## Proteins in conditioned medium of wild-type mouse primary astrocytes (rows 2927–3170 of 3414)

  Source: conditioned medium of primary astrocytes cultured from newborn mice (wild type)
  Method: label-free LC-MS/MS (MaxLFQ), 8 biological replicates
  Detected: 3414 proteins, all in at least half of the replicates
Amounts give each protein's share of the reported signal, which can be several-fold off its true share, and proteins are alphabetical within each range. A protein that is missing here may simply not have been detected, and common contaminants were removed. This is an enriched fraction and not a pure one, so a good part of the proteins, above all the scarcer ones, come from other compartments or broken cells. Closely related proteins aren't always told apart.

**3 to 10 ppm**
  ATP-binding cassette sub-family F member 1 (Abcf1): annotated in: cytoplasm and nucleus
  Active breakpoint cluster region-related protein (Abr): annotated in: cell projection and dendritic spine
  Acyl-CoA-binding domain-containing protein 6 (Acbd6): annotated in: cytoplasm and nucleus
  Peroxisomal acyl-coenzyme A oxidase 1 (Acox1): annotated in: peroxisome
  Adhesion G protein-coupled receptor E1 (Adgre1): annotated in: cell membrane
  Adhesion G protein-coupled receptor L1 (Adgrl1): annotated in: cell membrane and cell projection
  Actin filament-associated protein 1 (Afap1): annotated in: cytoplasm and cytoskeleton
  Activator of 90 kDa heat shock protein ATPase homolog 2 (Ahsa2)
  CD166 antigen (Alcam): annotated in: cell membrane and cell projection
  Methylmalonate-semialdehyde/malonate-semialdehyde dehydrogenase [acylating], mitochondrial (Aldh6a1): annotated in: mitochondrion
  Amphiphysin (Amph): annotated in: cytoplasmic vesicle and secretory vesicle
  Serine/threonine-protein phosphatase 6 regulatory ankyrin repeat subunit A (Ankrd28): annotated in: nucleus and nucleoplasm
  Aminopeptidase N (Anpep): annotated in: cell membrane
  Armadillo repeat-containing protein 8 (Armc8): annotated in: nucleus and cytoplasm
  Cysteine protease ATG4B (Atg4b): annotated in: cytoplasm and cytosol
  ATP synthase F(1) complex subunit gamma, mitochondrial (Atp5f1c): annotated in: mitochondrion
  ATP synthase peripheral stalk subunit OSCP, mitochondrial (Atp5po): annotated in: mitochondrion
  Cell death regulator Aven (Aven): annotated in: endomembrane system
  Late secretory pathway protein AVL9 homolog (Avl9): annotated in: recycling endosome and membrane
  Bublin coiled-coil protein (Bbln): annotated in: cell junction and cytoplasm
  Biogenesis of lysosome-related organelles complex 1 subunit 1 (Bloc1s1): annotated in: mitochondrion and cytoplasm
  BLOC-1-related complex subunit 6 (Borcs6): annotated in: lysosome
  BLOC-1-related complex subunit 7 (Borcs7): annotated in: lysosome
  Golgi-resident adenosine 3',5'-bisphosphate 3'-phosphatase (Bpnt2): annotated in: Golgi
  Cell adhesion molecule 2 (Cadm2): annotated in: cell membrane and synapse
  Calcium-dependent secretion activator 1 (Cadps): annotated in: synapse and cytoplasmic vesicle
  3-oxoacyl-[acyl-carrier-protein] reductase (Cbr4): annotated in: mitochondrion
  CD276 antigen (Cd276): annotated in: membrane
  Cdc42 effector protein 1 (Cdc42ep1): annotated in: endomembrane system and cytoplasm
  Cadherin-11 (Cdh11/Pcdhb6): annotated in: cell membrane
  Cadherin-5 (Cdh5): annotated in: cell junction and adherens junction
  Cyclin-dependent kinase 17 (Cdk17/Cdk18/Cdk16)
  CDK5 regulatory subunit-associated protein 3 (Cdk5rap3): annotated in: endoplasmic reticulum and cytoplasm
  Charged multivesicular body protein 3 (Chmp3): annotated in: cytoplasm and cytosol
  ATP-dependent Clp protease proteolytic subunit, mitochondrial (Clpp): annotated in: mitochondrion
  Cytochrome c oxidase assembly factor 7 (Coa7): annotated in: mitochondrion
  Conserved oligomeric Golgi complex subunit 2 (Cog2): annotated in: Golgi
  Conserved oligomeric Golgi complex subunit 4 (Cog4): annotated in: cytoplasm and cytosol
  Conserved oligomeric Golgi complex subunit 7 (Cog7): annotated in: Golgi
  COMM domain-containing protein 2 (Commd2): annotated in: cytoplasm
  Cytochrome c oxidase subunit 5A, mitochondrial (Cox5a): annotated in: mitochondrion
  Cytochrome c oxidase subunit 6B1 (Cox6b1): annotated in: mitochondrion
  Carboxypeptidase D (Cpd): annotated in: cell membrane
  Cleavage and polyadenylation specificity factor subunit 2 (Cpsf2): annotated in: nucleus
  Cyclic AMP-responsive element-binding protein 1 (Creb1/Atf1): annotated in: nucleus
  Cytokine receptor-like factor 3 (Crlf3): annotated in: cytoplasm
  Beta-catenin-interacting protein 1 (Ctnnbip1): annotated in: cytoplasm and nucleus
  Cytoplasmic FMR1-interacting protein 2 (Cyfip2): annotated in: cytoplasm and nucleus
  ATP-dependent RNA helicase DDX39A (Ddx39a): annotated in: nucleus and cytoplasm
  ATP-dependent RNA helicase DDX3Y (Ddx3y): annotated in: cytoplasm and nucleus
  Probable ATP-dependent RNA helicase DDX46 (Ddx46): annotated in: nucleus and cajal body
  DENN domain-containing protein 4C (Dennd4c): annotated in: cytoplasmic vesicle membrane and cell membrane
  Deoxyribose-phosphate aldolase (Dera): annotated in: cytoplasm and cytoplasmic granule
  Dynein axonemal assembly factor 10 (Dnaaf10): annotated in: dynein axonemal particle
  DnaJ homolog subfamily B member 9 (Dnajb9): annotated in: endoplasmic reticulum
  Dr1-associated corepressor (Drap1): annotated in: nucleus
  Ephrin-B2 (Efnb2): annotated in: cell membrane and cell junction
  Engulfment and cell motility protein 1 (Elmo1): annotated in: cytoplasm and cell membrane
  Elongator complex protein 5 (Elp5): annotated in: nucleus and cytoplasm
  Band 4.1-like protein 1 (Epb41l1): annotated in: cytoplasm and cytoskeleton
  Ephrin type-A receptor 4 (Epha4): annotated in: cell membrane and cell projection
  Oxaloacetate tautomerase FAHD1, mitochondrial (Fahd1): annotated in: mitochondrion and cytoplasm
  Oxaloacetate tautomerase Fahd2a, mitochondrial (Fahd2a): annotated in: mitochondrion
  Protein FAM114A2 (Fam114a2)
  Protein FAM177A1 (Fam177a1)
  F-BAR domain only protein 2 (Fcho2): annotated in: membrane and clathrin-coated pit
  FHF complex subunit HOOK interacting protein 2A (Fhip2a)
  Leucine-rich repeat transmembrane protein FLRT2 (Flrt2): annotated in: cell membrane and endoplasmic reticulum
  Formin-like protein 2 (Fmnl2)
  GRB2-associated-binding protein 1 (Gab1)
  Polypeptide N-acetylgalactosaminyltransferase 1 (Galnt1): annotated in: Golgi and secreted
  Growth/differentiation factor 15 (Gdf15): annotated in: secreted
  Golgi integral membrane protein 4 (Golim4): annotated in: Golgi and endosome membrane
  Golgi phosphoprotein 3-like (Golph3l): annotated in: Golgi
  Glutathione S-transferase Mu 7 (Gstm7): annotated in: cytoplasm
  Glutathione S-transferase theta-1 (Gstt1): annotated in: cytoplasm and nucleus
  Transcription initiation factor IIA subunit 1 (Gtf2a1): annotated in: nucleus
  Glucoside xylosyltransferase 1 (Gxylt1): annotated in: membrane
  GDH/6PGL endoplasmic bifunctional protein (H6pd): annotated in: endoplasmic reticulum
  Histone acetyltransferase type B catalytic subunit (Hat1): annotated in: nucleus and mitochondrion
  Methyltransferase HEMK2 (Hemk2): annotated in: nucleus
  Huntingtin-interacting protein 1-related protein (Hip1r): annotated in: cytoplasm and perinuclear region
  Histamine N-methyltransferase (Hnmt): annotated in: cytoplasm
  Serine protease HTRA3 (Htra3): annotated in: secreted
  Intraflagellar transport protein 122 homolog (Ift122): annotated in: cell projection and cilium
  NF-kappa-B essential modulator (Ikbkg): annotated in: cytoplasm and nucleus
  Interleukin-19 (Il19): annotated in: secreted
  Phosphatidylinositide phosphatase SAC2 (Inpp5f): annotated in: membrane and clathrin-coated pit
  Inositol polyphosphate 5-phosphatase K (Inpp5k): annotated in: endoplasmic reticulum and cytoplasm
  Isochorismatase domain-containing protein 2A (Isoc2a): annotated in: cytoplasm and nucleus
  Protein IWS1 homolog (Iws1): annotated in: nucleus
  KN motif and ankyrin repeat domain-containing protein 2 (Kank2): annotated in: cytoplasm and mitochondrion
  E3 ubiquitin-protein ligase KCMF1 (Kcmf1): annotated in: cytoplasm and late endosome
  Kinesin-like protein KIF3A (Kif3a): annotated in: cytoplasm and cytoskeleton
  Ragulator complex protein LAMTOR1 (Lamtor1): annotated in: lysosome and late endosome membrane
  LanC-like protein 2 (Lancl2): annotated in: nucleus and cytoplasm
  Leukemia inhibitory factor (Lif): annotated in: secreted
  Lipopolysaccharide-responsive and beige-like anchor protein (Lrba): annotated in: cell membrane and endoplasmic reticulum
  U6 snRNA-associated Sm-like protein LSm1 (Lsm1): annotated in: cytoplasm and p-body
  U6 snRNA-associated Sm-like protein LSm4 (Lsm4): annotated in: nucleus
  Mannosyl-oligosaccharide 1,2-alpha-mannosidase IB (Man1a2): annotated in: Golgi
  Dual specificity mitogen-activated protein kinase kinase 6 (Map2k6): annotated in: nucleus and cytoplasm
  MAP/microtubule affinity-regulating kinase 3 (Mark3/Mark1/Mark2): annotated in: cell membrane and cell projection
  Tyrosine-protein kinase Mer (Mertk): annotated in: cell membrane
  MIF4G domain-containing protein (Mif4gd): annotated in: cytoplasm and nucleus
  Target of rapamycin complex subunit LST8 (Mlst8): annotated in: lysosome and cytoplasm
  Macrophage-expressed gene 1 protein (Mpeg1): annotated in: cytoplasmic vesicle membrane and cytoplasmic vesicle
  Mitochondrial fission regulator 1-like (Mtfr1l): annotated in: mitochondrion
  Myotubularin (Mtm1): annotated in: cytoplasm and cell membrane
  Arylamine N-acetyltransferase 2 (Nat2): annotated in: cytoplasm
  Condensin complex subunit 2 (Ncaph): annotated in: nucleus and cytoplasm
  Nuclear cap-binding protein subunit 1 (Ncbp1): annotated in: nucleus and cytoplasm
  Neurochondrin (Ncdn): annotated in: cytoplasm and cytosol
  Cytoplasmic protein NCK2 (Nck2): annotated in: cytoplasm and endoplasmic reticulum
  NADH-ubiquinone oxidoreductase 75 kDa subunit, mitochondrial (Ndufs1): annotated in: mitochondrion
  Neuronal growth regulator 1 (Negr1): annotated in: cell membrane
  Nuclear factor NF-kappa-B p100 subunit (Nfkb2): annotated in: nucleus and cytoplasm
  NFU1 iron-sulfur cluster scaffold homolog, mitochondrial (Nfu1): annotated in: mitochondrion and cytoplasm
  Nucleolar and coiled-body phosphoprotein 1 (Nolc1): annotated in: nucleus and nucleolus
  Neurexin-2 (Nrxn2): annotated in: presynaptic cell membrane
  Protein N-terminal asparagine amidohydrolase (Ntan1): annotated in: cytoplasm
  Tudor-interacting repair regulator protein (Nudt16l1): annotated in: nucleus
  FMR1-interacting protein NUFIP2 (Nufip2): annotated in: nucleus and cytoplasm
  Nuclear pore complex protein Nup214 (Nup214): annotated in: nucleus and nuclear pore complex
  Odorant-binding protein 1a (Obp1a): annotated in: secreted
  Oxysterol-binding protein-related protein 6 (Osbpl6): annotated in: nucleus and cytoplasm
  Putative monooxygenase p33MONOX (P33monox): annotated in: cytoplasm
  Poly(A)-specific ribonuclease PARN (Parn): annotated in: nucleus and cytoplasm
  Pre-B-cell leukemia transcription factor-interacting protein 1 (Pbxip1): annotated in: cytoplasm and cytoskeleton
  Pyruvate carboxylase, mitochondrial (Pc): annotated in: mitochondrion
  Pericentrin (Pcnt): annotated in: cytoplasm and cytoskeleton
  Pleckstrin homology-like domain family A member 3 (Phlda3): annotated in: cytoplasm and membrane
  Phosphoinositide 3-kinase regulatory subunit 4 (Pik3r4): annotated in: late endosome and cytoplasmic vesicle
  Phosphatidylinositol 5-phosphate 4-kinase type-2 alpha (Pip4k2a): annotated in: cell membrane and nucleus
  Inactive phospholipase C-like protein 1 (Plcl1): annotated in: cytoplasm
  Plastin-1 (Pls1): annotated in: cytoplasm and cell projection
  Plexin-B1 (Plxnb1): annotated in: cell membrane
  Mitochondrial-processing peptidase subunit alpha (Pmpca): annotated in: mitochondrion
  Protein O-glucosyltransferase 1 (Poglut1): annotated in: endoplasmic reticulum
  Protein O-glucosyltransferase 3 (Poglut3): annotated in: endoplasmic reticulum
  DNA polymerase epsilon subunit 3 (Pole3): annotated in: nucleus
  Peptidyl-prolyl cis-trans isomerase F, mitochondrial (Ppif): annotated in: mitochondrion
  Serine/threonine-protein phosphatase 2A 56 kDa regulatory subunit beta isoform (Ppp2r5b): annotated in: cytoplasm
  Peptidylprolyl isomerase domain and WD repeat-containing protein 1 (Ppwd1): annotated in: nucleus
  cGMP-dependent protein kinase 1 (Prkg1): annotated in: cytoplasm
  Endothelial protein C receptor (Procr): annotated in: membrane
  U4/U6 small nuclear ribonucleoprotein Prp4 (Prpf4): annotated in: nucleus
  Proteasome activator complex subunit 4 (Psme4): annotated in: cytoplasm and cytosol
  Tyrosine-protein phosphatase non-receptor type 6 (Ptpn6): annotated in: cytoplasm and nucleus
  Ras-related protein Rab-6B (Rab6b): annotated in: Golgi and endoplasmic reticulum
  Ras-related protein Rab-8B (Rab8b): annotated in: cell membrane and cytoplasmic vesicle
  Rab9 effector protein with kelch motifs (Rabepk): annotated in: cytoplasm and endosome membrane
  mRNA export factor (Rae1): annotated in: cytoplasm and nucleus
  Ran-binding protein 9 (Ranbp9): annotated in: cytoplasm and cell membrane
  Ribonucleoprotein PTB-binding 1 (Raver1): annotated in: nucleus and cytoplasm
  RNA-binding protein 10 (Rbm10): annotated in: nucleus
  Regulator of chromosome condensation (Rcc1): annotated in: nucleus and chromosome
  Raftlin-2 (Rftn2): annotated in: cell membrane
  Repulsive guidance molecule A (Rgma): annotated in: cell membrane
  E3 ubiquitin-protein ligase RNF13 (Rnf13): annotated in: endoplasmic reticulum and late endosome membrane
  Dolichyl-diphosphooligosaccharide--protein glycosyltransferase subunit 1 (Rpn1): annotated in: endoplasmic reticulum
  Dolichyl-diphosphooligosaccharide--protein glycosyltransferase subunit 2 (Rpn2): annotated in: endoplasmic reticulum
  Regulatory-associated protein of mTOR (Rptor): annotated in: cytoplasm and lysosome
  Ribonucleoside-diphosphate reductase subunit M2 B (Rrm2b): annotated in: cytoplasm and nucleus
  SAM and SH3 domain-containing protein 1 (Sash1): annotated in: cytoplasm
  Thialysine N-epsilon-acetyltransferase (Sat2): annotated in: cytoplasm
  Secretory carrier-associated membrane protein 3 (Scamp3): annotated in: membrane
  Selenocysteine lyase (Scly): annotated in: cytoplasm and cytosol
  Scrapie-responsive protein 1 (Scrg1): annotated in: secreted
  Selenium-binding protein 2 (Selenbp2/Selenbp1): annotated in: nucleus and cytoplasm
  Semaphorin-3A (Sema3a): annotated in: secreted
  Small EDRK-rich factor 2 (Serf2/Serf1)
  SH3 domain-binding protein 1 (Sh3bp1): annotated in: cell projection and cell junction
  Serine hydroxymethyltransferase, cytosolic (Shmt1): annotated in: cytoplasm
  SLAIN motif-containing protein 2 (Slain2): annotated in: cytoplasm and cytoskeleton
  Choline transporter-like protein 2 (Slc44a2): annotated in: cell membrane and mitochondrion
  Mothers against decapentaplegic homolog 4 (Smad4): annotated in: cytoplasm and nucleus
  Stromal membrane-associated protein 2 (Smap2): annotated in: cytoplasm
  SWI/SNF-related matrix-associated actin-dependent regulator of chromatin subfamily E member 1 (Smarce1): annotated in: nucleus
  Acid sphingomyelinase-like phosphodiesterase 3b (Smpdl3b): annotated in: secreted and cell membrane
  Synaptosomal-associated protein 23 (Snap23): annotated in: cell membrane and synapse
  Sorting nexin-15 (Snx15): annotated in: cytoplasm and membrane
  Cytospin-B (Specc1): annotated in: nucleus and membrane
  Maspardin (Spg21): annotated in: cytoplasm
  Secreted phosphoprotein 24 (Spp2): annotated in: secreted
  Sushi-repeat-containing protein SRPX (Srpx)
  Serine/arginine repetitive matrix protein 1 (Srrm1): annotated in: nucleus
  Serine/arginine-rich splicing factor 10 (Srsf10): annotated in: nucleus
  Stomatin (Stom): annotated in: cell membrane and cytoplasm
  Syntaxin-5 (Stx5): annotated in: endoplasmic reticulum and Golgi
  Syntaxin-binding protein 3 (Stxbp3): annotated in: cytoplasm and cytosol
  DNA repair protein SWI5 homolog (Swi5): annotated in: nucleus
  Syncoilin (Sync): annotated in: cytoplasm and perinuclear region
  Synaptopodin-2 (Synpo2): annotated in: nucleus and cytoplasm
  Chemokine-like protein TAFA-5 (Tafa5): annotated in: secreted
  Serine/threonine-protein kinase TAO1 (Taok1/Taok3): annotated in: cytoplasm
  Deoxyribonuclease TATDN1 (Tatdn1): annotated in: nucleus
  TBC1 domain family member 5 (Tbc1d5): annotated in: endosome membrane and cytoplasmic vesicle
  Trans-Golgi network integral membrane protein 1 (Tgoln1/Tgoln2): annotated in: cell membrane and Golgi
  tRNA (guanine(6)-N(2))-methyltransferase THUMP3 (Thumpd3): annotated in: cytoplasm
  Thymocyte nuclear protein 1 (Thyn1): annotated in: nucleus
  Transmembrane protein 43 (Tmem43): annotated in: endoplasmic reticulum and nucleus
  Tenascin-R (Tnr): annotated in: secreted and extracellular space
  EKC/KEOPS complex subunit Tp53rkb (Tp53rkb): annotated in: nucleus
  Thiamine pyrophosphokinase 1 (Tpk1)
  EKC/KEOPS complex subunit Tprkb (Tprkb): annotated in: cytoplasm and cytosol
  Trafficking protein particle complex subunit 2-like protein (Trappc2l): annotated in: cytoplasm and perinuclear region
  Trafficking protein particle complex subunit 9 (Trappc9): annotated in: Golgi and endoplasmic reticulum
  Tripartite motif-containing protein 3 (Trim3): annotated in: cytoplasm and early endosome
  E3 ubiquitin-protein ligase TRIM32 (Trim32): annotated in: cytoplasm
  Tubulin--tyrosine ligase (Ttl)
  Tubulin alpha-1C chain (Tuba1c/Tuba8): annotated in: cytoplasm and cytoskeleton
  Tubulin gamma-1 chain (Tubg1/Tubg2): annotated in: cytoplasm and cytoskeleton
  Elongation factor Tu, mitochondrial (Tufm): annotated in: mitochondrion
  Thymidylate synthase (Tyms): annotated in: nucleus and cytoplasm
  Ubiquitin-associated protein 2 (Ubap2): annotated in: nucleus and chromosome
  E3 ubiquitin-protein ligase UBR1 (Ubr1): annotated in: cytoplasm and cytosol
  UBX domain-containing protein 6 (Ubxn6): annotated in: cytoplasm and cytosol
  Uracil phosphoribosyltransferase homolog (Uprt): annotated in: cytoplasm and nucleus
  Ubiquitin-related modifier 1 (Urm1): annotated in: cytoplasm
  Uroporphyrinogen-III synthase (Uros): annotated in: cytoplasm and cytosol
  Ubiquitin carboxyl-terminal hydrolase 19 (Usp19): annotated in: endoplasmic reticulum
  Vitrin (Vit): annotated in: secreted and extracellular space
  Vacuolar protein sorting-associated protein 37A (Vps37a): annotated in: late endosome membrane and nucleus
  Vacuolar protein sorting-associated protein 52 homolog (Vps52): annotated in: Golgi and endosome membrane
  Vacuolar protein sorting-associated protein 53 homolog (Vps53): annotated in: Golgi and endosome membrane
  Vesicle transport through interaction with t-SNAREs homolog 1B (Vti1b): annotated in: early endosome membrane and late endosome membrane
  WASH complex subunit 3 (Washc3): annotated in: early endosome
  WD repeat-containing protein 7 (Wdr7)
  WAS/WASL-interacting protein family member 1 (Wipf1): annotated in: cytoplasmic vesicle and cytoplasm
  Exportin-4 (Xpo4): annotated in: cytoplasm and nucleus
  X-ray repair cross-complementing protein 5 (Xrcc5): annotated in: nucleus and nucleolus
  X-ray repair cross-complementing protein 6 (Xrcc6): annotated in: nucleus and chromosome
  5'-3' exoribonuclease 2 (Xrn2): annotated in: nucleus and nucleolus
  Zinc finger CCCH domain-containing protein 15 (Zc3h15): annotated in: cytoplasm and nucleus
  Zinc finger MYM-type protein 3 (Zmym3): annotated in: nucleus

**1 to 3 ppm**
  ADP-ribosylation factor-like protein 6 (Arl6): annotated in: cell projection and cilium membrane
  PRA1 family protein 3 (Arl6ip5): annotated in: endoplasmic reticulum and cell membrane
  Cleavage and polyadenylation specificity factor subunit 3 (Cpsf3): annotated in: nucleus
  BDNF/NT-3 growth factors receptor (Ntrk2): annotated in: cell membrane and endosome membrane
  Bifunctional polynucleotide phosphatase/kinase (Pnkp): annotated in: nucleus
  StAR-related lipid transfer protein 5 (Stard5)
  Ubiquitin carboxyl-terminal hydrolase 24 (Usp24)
  Xylosyltransferase 2 (Xylt2): annotated in: Golgi and secreted